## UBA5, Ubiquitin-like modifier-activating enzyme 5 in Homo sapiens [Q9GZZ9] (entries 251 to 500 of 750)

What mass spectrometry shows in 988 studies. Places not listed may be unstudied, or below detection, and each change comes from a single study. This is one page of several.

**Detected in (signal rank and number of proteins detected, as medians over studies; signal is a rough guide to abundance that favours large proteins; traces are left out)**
* gastric cancer cell lines [no. 2500 of 7500 (1 study)]
* NUGC-4 cells [no. 1400 of 2300 (1 study)]
* bone marrow reticulocytes [no. 1200 of 1700 (1 study)]
* SW620 cells [no. 2300 of 6700 (4 studies, 1900 to 3400)]
* VL-17A cells [no. 2200 of 6100 (1 study)]
* A549 cells (Homo sapiens with Influenza A virus) [no. 2400 of 7100 (4 studies, 1600 to 3700)]
* cerebellum [no. 1700 of 3700 (3 studies, 1500 to 2400)]
* SW480 cells [no. 2500 of 7400 (6 studies, 1400 to 3700)]
* right ventricle myocardium [no. 1500 of 2600 (1 study)]
* H460 cells [no. 2300 of 6500 (1 study)]
* A549 cells (Homo sapiens with Influenza B virus) [no. 2100 of 5300 (1 study)]
* thymus [no. 1600 of 3100 (1 study)]
* U937 cells [no. 2100 of 5400 (6 studies, 2000 to 2600)]
* Kasumi-1 cells [no. 1900 of 4200 (3 studies, 710 to 2600)]
* substantia nigra [no. 2100 of 5200 (1 study)]
* intestinal organoid monolayers (Homo sapiens with microbial community) [no. 2300 of 6300 (1 study)]
* ovarian tumor [no. 2500 of 7300 (3 studies, 2100 to 2600)]
* Huh7 cells [no. 2500 of 7400 (9 studies, middle half 1800 to 3000)]
* naive T cells [no. 2100 of 5400 (1 study)]
* jejunal enterocytes [no. 2300 of 6200 (1 study)]
* fibroblasts (Homo sapiens with Murine respirovirus) [no. 2500 of 7300 (1 study)]
* memory T cells [no. 2200 of 5500 (1 study)]
* Flp-In 293 cells [no. 2500 of 7700 (1 study)]
* trophoblast stem cells [no. 2100 of 5200 (2 studies, 1700 to 2400)]
* mature monocyte-derived dendritic cells (Homo sapiens with human herpesvirus 2) [no. 1800 of 3800 (1 study)]
* OCI-AML2 cells [no. 2100 of 5200 (2 studies, 1900 to 2300)]
* coronary artery smooth muscle cells [no. 1700 of 3600 (2 studies, 1600 to 1800)]
* SK-N-BE(2) cells [no. 2300 of 6600 (2 studies, 2000 to 2700)]
* cultured cancer cells [no. 2700 of 8300 (1 study)]
* cardiac fibroblasts [no. 1600 of 3200 (2 studies, 1600 to 1700)]
* LS174T cells [no. 2000 of 4700 (2 studies, 1700 to 2300)]
* lung tumor [no. 2000 of 4700 (5 studies, 1400 to 2300)]
* iPSC-derived cardiomyocytes [no. 2300 of 6100 (6 studies, 1400 to 4300)]
* UPMD2 cells [no. 1600 of 3200 (1 study)]
* A549 cells (Homo sapiens with Simian adenovirus Y25 with Severe acute respiratory syndrome coronavirus 2) [no. 2300 of 6400 (1 study)]
* U251 cells [no. 2400 of 6600 (2 studies, 1800 to 3000)]
* NCI-H1650 cells [no. 1700 of 3300 (1 study)]
* umbilical vein endothelial cells [no. 2200 of 5900 (3 studies, 2000 to 3000)]
* adipocytes [no. 1800 of 3700 (2 studies, 1500 to 2100)]
* iPSC-derived neurons [no. 2400 of 6800 (6 studies, 1300 to 3100)]
* hTERT RPE-1 cells [no. 2600 of 7800 (2 studies, 2000 to 3200)]
* C1R cells [no. 1400 of 2200 (1 study)]
* iPSC-derived myoblasts [no. 2200 of 5700 (1 study)]
* lentoid bodies [no. 2700 of 8700 (1 study)]
* HEK293 Flp-In cells [no. 2700 of 8400 (1 study)]
* Ishikawa cells [no. 2100 of 5400 (2 studies, 1700 to 2600)]
* left atrium [no. 2100 of 5300 (1 study)]
* tumor [no. 2300 of 6200 (1 study)]
* stem cell-derived cardiomyocyte aggregates [no. 1800 of 4000 (1 study)]
* blood [no. 1700 of 3400 (1 study)]
* A549-ACE2 cells (Homo sapiens with Severe acute respiratory syndrome coronavirus 2) [no. 2200 of 5700 (3 studies, 1300 to 2400)]
* iPSC-derived neuronal cells [no. 2600 of 7600 (1 study)]
* H441 cells [no. 2600 of 7700 (2 studies, 2500 to 2700)]
* foreskin fibroblasts [no. 2100 of 4900 (2 studies, 1400 to 2800)]
* carotid artery [no. 1400 of 2200 (1 study)]
* SK-MEL-28 cells [no. 3100 of 11000 (1 study)]
* kidney [no. 2000 of 4500 (3 studies, 1400 to 2500)]
* microglia [no. 2600 of 7200 (1 study)]
* JSQ-3 cells [no. 1700 of 3300 (1 study)]
* HEK293 cells [no. 2500 of 6700 (38 studies, middle half 1900 to 3400)]
* hTERT-BJ-5ta fibroblasts [no. 1400 of 2300 (1 study)]
* CD4+ CAR-T cells [no. 2200 of 5100 (1 study)]
* premotor cortex [no. 1800 of 3700 (1 study)]
* LNCaP cells [no. 2400 of 6400 (4 studies, 1700 to 2900)]
* NT2-D1 cells [no. 2100 of 4800 (1 study)]
* SK-BR-3 cells [no. 2300 of 5600 (3 studies, 1900 to 3000)]
* HaCaT cells [no. 2100 of 4900 (6 studies, 860 to 3200)]
* UPMM3 cells [no. 1700 of 3200 (1 study)]
* A549 cells [no. 2500 of 6900 (21 studies, middle half 2200 to 2800)]
* paraganglioma [no. 1800 of 3500 (1 study)]
* OVCAR-8 cells [no. 2400 of 6300 (2 studies, 2300 to 2600)]
* OCI cells [no. 1600 of 2900 (1 study)]
* HLE-B3 cells [no. 2100 of 4600 (1 study)]
* SCC61 cells [no. 1800 of 3300 (1 study)]
* bone marrow mesenchymal stromal cells [no. 2300 of 5800 (1 study)]
* LM3 cells [no. 2200 of 5300 (1 study)]
* HFFF2 cells (Homo sapiens with Human betaherpesvirus 5) [no. 2500 of 6800 (1 study)]
* Caki-2 cells [no. 1800 of 3300 (1 study)]
* HT-29 cells [no. 2700 of 7500 (5 studies, 1700 to 3900)]
* ECRF24 cells [no. 1800 of 3300 (1 study)]
* AC16 cells [no. 2500 of 6500 (2 studies, 2400 to 2600)]
* iPSC-derived neural cells [no. 2800 of 8300 (1 study)]
* ML-2 cells [no. 2300 of 5800 (1 study)]
* H1299 cells [no. 2700 of 7500 (2 studies, 1300 to 4000)]
* T2 cells [no. 2100 of 4700 (1 study)]
* sensorimotor cortex [no. 1800 of 3200 (1 study)]
* cartilage chondrocytes [no. 1700 of 3100 (1 study)]
* SK-HEP-1 cells [no. 1900 of 3600 (1 study)]
* patient-derived glioblastoma cells [no. 2000 of 4100 (1 study)]
* cervical squamous cell carcinoma cells [no. 2500 of 6300 (1 study)]
* HepG2 cells [no. 2500 of 6700 (17 studies, middle half 1900 to 2800)]
* SU-DIPGXIII cells [no. 1600 of 2600 (1 study)]
* NUGC cells [no. 1500 of 2200 (1 study)]
* Flp-In T-REx 293 cells [no. 2800 of 8300 (1 study)]
* HepaRG cells [no. 1500 of 2200 (2 studies, 1300 to 1600)]
* liver spheroids [no. 2400 of 5900 (1 study)]
* prefrontal cortex [no. 2900 of 8500 (1 study)]
* kidney cortex [no. 2100 of 4600 (2 studies, 1800 to 2500)]
* esophagus [no. 2400 of 5800 (3 studies, 2000 to 3300)]
* epithelial cells [no. 1700 of 2900 (1 study)]
* mobilized peripheral blood CD34+ cells [no. 2800 of 8300 (1 study)]
* A549 cells (Homo sapiens with Severe acute respiratory syndrome coronavirus 2) [no. 2400 of 6000 (2 studies, 2200 to 2600)]
* olfactory mucosa [no. 1800 of 3300 (1 study)]
* MCF10A cells [no. 2500 of 6400 (6 studies, 1300 to 2900)]
* monocytes [no. 2000 of 3900 (1 study)]
* HCT116 cells [no. 2300 of 5400 (29 studies, middle half 1700 to 3000)]
* OE33 cells [no. 2100 of 4600 (2 studies, 1500 to 2700)]
* SD-1 cells [no. 2400 of 5700 (1 study)]
* hepatocytes [no. 1900 of 3500 (5 studies, 1700 to 2300)]
* MEG-01 cells [no. 2700 of 7300 (2 studies, 2500 to 2900)]
* A375R cells [no. 2400 of 5600 (1 study)]
* 1321N1 cells [no. 3300 of 11000 (1 study)]
* peripheral blood mononuclear cells [no. 2500 of 6100 (4 studies, 2200 to 2800)]
* left ventricle [no. 2400 of 5600 (4 studies, 2200 to 2700)]
* coronary artery endothelial cells [no. 2200 of 4700 (3 studies, 2000 to 2300)]
* synovial fibroblasts [no. 2400 of 6000 (1 study)]
* CHME3 cells [no. 1900 of 3800 (1 study)]
* SCC13 cells [no. 2100 of 4400 (1 study)]
* cerebral cortex [no. 2300 of 5500 (5 studies, 1800 to 2600)]
* cytotrophoblast progenitor cells [no. 1700 of 2900 (1 study)]
* HPAF-II cells [no. 1900 of 3400 (2 studies, 1300 to 2400)]
* iPSC-derived cardiomyocyte differentiation culture [no. 2100 of 4400 (1 study)]
* LS180 cells [no. 3300 of 11000 (1 study)]
* middle temporal gyrus [no. 1800 of 3200 (1 study)]
* UPMM2 cells [no. 1700 of 3000 (1 study)]
* colorectal tumor [no. 2300 of 5100 (4 studies, 1500 to 2600)]
* pluripotent stem cells [no. 2400 of 5600 (1 study)]
* BJ fibroblasts [no. 1600 of 2500 (1 study)]
* pelvis [no. 2400 of 5400 (1 study)]
* EBC-1 cells [no. 2700 of 7100 (1 study)]
* A549-ACE2 cells (Homo sapiens with Severe acute respiratory syndrome-related coronavirus) [no. 2400 of 5700 (1 study)]
* U-87 MG cells [no. 2700 of 7400 (3 studies, 2000 to 3000)]
* KYSE-270 cells [no. 2900 of 8300 (1 study)]
* CD3+ T cells [no. 1800 of 3100 (1 study)]
* Caki-1 cells [no. 1900 of 3400 (1 study)]
* A2780 cells [no. 2700 of 7300 (3 studies, 1700 to 4400)]
* HPNE cells [no. 2300 of 4900 (1 study)]
* high-grade glioma [no. 2200 of 4600 (1 study)]
* KBM-7 cells [no. 2800 of 7500 (1 study)]
* prostate cancer cells [no. 2900 of 8400 (2 studies, 1500 to 4400)]
* dentate gyrus [no. 2200 of 4900 (1 study)]
* olfactory neuroepithelial cells [no. 1700 of 2900 (1 study)]
* A549-ACE2 cells [no. 2400 of 5700 (3 studies, 1300 to 2400)]
* iPS cells [no. 2100 of 4300 (3 studies, 2100 to 2400)]
* hematopoietic stem cells [no. 1900 of 3500 (1 study)]
* C-28/I2 cells [no. 2000 of 3800 (1 study)]
* 293T cells [no. 2400 of 5400 (2 studies, 1700 to 3000)]
* low-density neutrophils [no. 1800 of 3200 (1 study)]
* cholangiocytes [no. 2800 of 7500 (1 study)]
* nasal epithelium ALI culture [no. 2100 of 4300 (1 study)]
* HFE145 cells [no. 1600 of 2400 (1 study)]
* nasal epithelium ALI culture (Homo sapiens with Severe acute respiratory syndrome coronavirus 2) [no. 2100 of 4300 (1 study)]
* hippocampal graft (Homo sapiens with Mus musculus) [no. 2900 of 7600 (1 study)]
* Caco-2 cells (Homo sapiens with Severe acute respiratory syndrome coronavirus 2) [no. 2300 of 4900 (3 studies, 2200 to 3100)]
* epidermis of skin equivalent [no. 2000 of 3700 (1 study)]
* imBMEP-A cells [no. 1900 of 3500 (1 study)]
* naive pluripotent stem cells [no. 2200 of 4300 (1 study)]
* aortic valve [no. 2000 of 3800 (1 study)]
* JHOC-5 cells [no. 2700 of 6900 (2 studies, 2100 to 3300)]
* CD34+ bone marrow cells [no. 2100 of 4100 (1 study)]
* T-REx-293 cells [no. 2800 of 7100 (2 studies, 2600 to 2900)]
* Huh7 cells (Homo sapiens with MERS coronavirus) [no. 2700 of 6900 (1 study)]
* colon [no. 2200 of 4400 (5 studies, 1500 to 2300)]
* glioblastoma tumor [no. 1900 of 3100 (1 study)]
* Ewing sarcoma cells [no. 2800 of 7300 (1 study)]
* iPSC-derived microglia [no. 2700 of 6700 (2 studies, 2000 to 3400)]
* adipose-derived stem cells [no. 1800 of 3100 (1 study)]
* liver metastasis [no. 2800 of 7000 (1 study)]
* monocyte-derived mature dendritic cells (Homo sapiens with Human alphaherpesvirus 1) [no. 2100 of 3900 (1 study)]
* induced neurons [no. 2700 of 6700 (4 studies, 2100 to 3600)]
* Caco-2 cells [no. 2300 of 4900 (6 studies, 1500 to 2900)]
* olfactory bulb [no. 1900 of 3300 (1 study)]
* bronchial epithelial cells [no. 2300 of 4600 (2 studies, 2000 to 2500)]
* iPSC-derived cardioids [no. 2300 of 4600 (1 study)]
* HUVEC-CS cells [no. 2600 of 5900 (1 study)]
* CA1 region of hippocampus [no. 2400 of 5300 (1 study)]
* leukemic stem/progenitor cells [no. 3000 of 7800 (1 study)]
* vertebra [no. 2500 of 5700 (1 study)]
* Hep3B2.1-7 cells [no. 2700 of 6600 (1 study)]
* cardiac organoids [no. 2700 of 6600 (1 study)]
* heart left ventricle [no. 2800 of 6800 (2 studies, 2500 to 3100)]
* iPSC-derived cortical neurons [no. 2500 of 5500 (2 studies, 1600 to 3400)]
* OMM2.5 cells [no. 2000 of 3400 (1 study)]
* SK-N-SH cells (Homo sapiens with Japanese encephalitis virus) [no. 1900 of 3200 (1 study)]
* SK-N-SH cells (Homo sapiens with Severe acute respiratory syndrome coronavirus 2) [no. 2300 of 4600 (1 study)]
* MDA-MB-231-LM2 cells [no. 2500 of 5600 (1 study)]
* SaOS-2 cells [no. 2800 of 7000 (1 study)]
* skin fibroblasts [no. 2300 of 4400 (7 studies, 900 to 2800)]
* HCT-15 cells [no. 2600 of 5900 (2 studies, 2000 to 3300)]
* RC-K8 cells [no. 3000 of 7800 (1 study)]
* SNU-387 cells [no. 2700 of 6300 (2 studies, 2300 to 3200)]
* cancer cell lines [no. 2900 of 6900 (2 studies, 2600 to 3200)]
* SUM159PT cells [no. 2600 of 5600 (5 studies, 1500 to 3400)]
* AML blasts [no. 2600 of 5800 (2 studies, 2600 to 2700)]
* thyroid gland [no. 2200 of 4100 (2 studies)]
* entorhinal cortex [no. 2400 of 4800 (1 study)]
* endometrium [no. 2200 of 4000 (1 study)]
* WM239A cells [no. 2900 of 7200 (1 study)]
* HUVEC [no. 2800 of 6500 (5 studies, 2100 to 3800)]
* gingival fibroblasts (Homo sapiens with Human alphaherpesvirus 1) [no. 2500 of 5200 (1 study)]
* ACHN cells [no. 2000 of 3400 (1 study)]
* embryonic stem cells [no. 2900 of 7200 (5 studies, 2200 to 3200)]
* cultured breast cell line [no. 2900 of 6900 (1 study)]
* hepatocyte spheroids [no. 1900 of 3100 (1 study)]
* induced hepatocytes [no. 2700 of 5900 (1 study)]
* chronic lymphocytic leukemia cells [no. 2100 of 3800 (3 studies, 1800 to 2200)]
* pancreatic stroma [no. 2500 of 5300 (1 study)]
* 293T cells (Homo sapiens with Severe acute respiratory syndrome coronavirus 2) [no. 3000 of 7600 (1 study)]
* KURAMOCHI cells [no. 2500 of 5100 (1 study)]
* glioblastoma cells [no. 3000 of 7200 (3 studies, 2600 to 3700)]
* induced pluripotent stem cells [no. 3000 of 7700 (15 studies, middle half 2300 to 3700)]
* myoblasts [no. 2000 of 3400 (1 study)]
* activated CD4+ T cells [no. 2000 of 3400 (1 study)]
* peripheral blood leukocytes [no. 2200 of 4100 (1 study)]
* enteroids [no. 2800 of 6300 (1 study)]
* glioma stem cells [no. 3200 of 8500 (2 studies, 3000 to 3400)]
* hCMEC/D3 cells [no. 2600 of 5500 (2 studies, 1600 to 3600)]
* HMEC-1 cells [no. 2000 of 3300 (1 study)]
* Expi293F cells [no. 2000 of 3400 (1 study)]
* nasal mucosa [no. 2200 of 4000 (1 study)]
* iPSC-derived astrocytes [no. 2900 of 6900 (3 studies, 2400 to 2900)]
* OECM-1 cells [no. 2900 of 6700 (1 study)]
* EGI-1 cells [no. 2700 of 5800 (1 study)]
* brainstem [no. 2200 of 4000 (1 study)]
* NLF cells [no. 2100 of 3600 (1 study)]
* KM12L4a cells [no. 2700 of 5600 (1 study)]
* SK-OV-3 cells [no. 2500 of 4900 (2 studies, 2100 to 2800)]
* parietal cortex [no. 2100 of 3700 (1 study)]
* monocyte-derived macrophages [no. 2700 of 5700 (6 studies, 2000 to 3700)]
* SK-N-BE(2) cells (Homo sapiens with Human alphaherpesvirus 3) [no. 2700 of 5600 (1 study)]
* hippocampus [no. 2300 of 4200 (3 studies, 1700 to 2500)]
* neutrophils [no. 2000 of 3100 (4 studies, 1600 to 2300)]
* thoracic aorta [no. 2900 of 6800 (1 study)]
* UM-UC-3 cells [no. 2600 of 5200 (1 study)]
* colon mucosa [no. 2000 of 3300 (3 studies, 1400 to 2400)]
* MDA-MB-231 cells [no. 2700 of 5700 (21 studies, middle half 2300 to 3100)]
* right atrium [no. 2600 of 5200 (2 studies, 2300 to 2900)]
* SK-N-SH cells (Homo sapiens with West Nile virus) [no. 2000 of 3200 (1 study)]
* pancreatic duct-like organoids [no. 2600 of 5200 (2 studies, 2200 to 3000)]
* NCI-H2030 cells [no. 2900 of 6500 (2 studies)]
* brain [no. 2500 of 4900 (4 studies, 2000 to 2700)]
* mature monocyte-derived dendritic cells (Homo sapiens with human herpesvirus 1) [no. 2200 of 3800 (1 study)]
* temporal lobe [no. 2200 of 3800 (1 study)]
* renal proximal tubular epithelial cells [no. 3100 of 7500 (1 study)]
* renal proximal tubular epithelial cells (Homo sapiens with BK polyomavirus) [no. 3100 of 7500 (1 study)]
* RD cells [no. 3200 of 7700 (2 studies, 3000 to 3400)]
* MO3.13 cells [no. 2000 of 3200 (1 study)]
* MKL-1 cells (Homo sapiens with Merkel cell polyomavirus) [no. 2300 of 3900 (1 study)]
* luminal progenitor cells [no. 2800 of 5800 (1 study)]
* PNT1A cells [no. 2600 of 5300 (1 study)]